**Trp-Glu**

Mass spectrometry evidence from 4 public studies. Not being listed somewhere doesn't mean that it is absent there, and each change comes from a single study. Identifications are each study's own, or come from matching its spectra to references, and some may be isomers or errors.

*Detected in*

  feces (Homo sapiens) — 1 study
  MDA-MB-231 cells (Homo sapiens) — 1 study
  HEK293T cells (Homo sapiens) — 1 study
  blood serum (Homo sapiens) — 1 study
  cultured cells (Synechococcus elongatus) — 1 study

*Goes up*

  gallstone disease with Liver-Gallbladder Damp-Heat syndrome vs healthy — serum of adult humans with gallstone disease vs serum of adult humans — 1.5-fold (n=28)

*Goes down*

  colorectal cancer vs healthy controls — human feces — 2.6-fold (n=30)